# Leishmania donovani Uncharacterized protein (LDBPK_341610)

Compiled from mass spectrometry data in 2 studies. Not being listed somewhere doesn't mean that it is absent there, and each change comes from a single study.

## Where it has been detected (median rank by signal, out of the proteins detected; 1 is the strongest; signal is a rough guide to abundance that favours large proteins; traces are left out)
axenic amastigotes  #560 of 2500 (1 study)
cultured cells  #2400 of 5800 (2 studies, 1900 to 2900)

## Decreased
Leishmania donovani ornithine decarboxylase deletion (del-odc) promastigotes; 48 h putrescine starvation vs putrescine-supplemented 0 h: 1.4-fold (n=3)